## PSMB2 – Proteasome subunit beta type-2 in Bos taurus

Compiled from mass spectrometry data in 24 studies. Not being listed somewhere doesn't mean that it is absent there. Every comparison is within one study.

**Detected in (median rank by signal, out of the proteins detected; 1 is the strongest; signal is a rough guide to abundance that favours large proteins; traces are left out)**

submandibular gland	#110 of 3100 (1 study)
granulosa cells	#400 of 4100 (1 study)
liver	#230 of 720 (1 study)
foodcrust	#140 of 230 (1 study)
blood serum	#230 of 400 (1 study)
skeletal muscle	#430 of 940 (1 study)
sperm	#580 of 1700 (3 studies, 410 to 610)
rumen wall	#350 of 560 (1 study)
kidney	#1100 of 5200 (1 study)
longissimus thoracis muscle	#410 of 600 (1 study)
corpus luteum	#710 of 1700 (1 study)
anterior pituitary	#1100 of 3800 (1 study)
8-12 cell embryo	#750 of 1600 (1 study)
milk somatic cells	#760 of 1500 (1 study)
cumulus cells	#920 of 2100 (1 study)
vitreous humor	#710 of 1200 (1 study)
rumen epithelium	#1300 of 3000 (1 study)
blastocyst	#1200 of 2200 (2 studies, 1000 to 1300)
arcuate nucleus	#1700 of 4300 (1 study)
4-6 cell embryo	#1000 of 1600 (1 study)
testis	#2000 of 4400 (1 study)

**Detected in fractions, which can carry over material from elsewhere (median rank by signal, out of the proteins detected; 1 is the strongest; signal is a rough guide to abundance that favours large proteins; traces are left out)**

lens cortex, soluble fraction	#200 of 710 (1 study)
lens cortex, insoluble fraction	#280 of 1200 (1 study)
seminal plasma, extracellular vesicles	#490 of 1800 (1 study)

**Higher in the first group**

primary bovine myoblast lines derived from skeletal muscle and expanded in culture; conventional differentiation medium vs undifferentiated myoblasts in myoblast medium: 1.4x (n=2)

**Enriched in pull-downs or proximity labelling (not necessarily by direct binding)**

immunoprecipitates from bovine testis; anti-PA200 pull-down vs OX8 control antibody pull-down: 45x (n=4)
immunoprecipitates from bovine testis; MCP21 (anti-alpha2) pull-down vs OX8 control antibody pull-down: 210x (n=4)
immunoprecipitates from bovine testis; anti-alpha4s pull-down vs OX8 control antibody pull-down: 85x (n=4)

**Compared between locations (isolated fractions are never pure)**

insoluble fraction of lens cortex fiber cells from bovine lenses; outer cortex region 1 vs outer cortex region 2: 2.1x lower (n=4)
soluble fraction of lens cortex fiber cells from bovine lenses; outer cortex region 1 vs outer cortex region 2: 3x lower (n=4)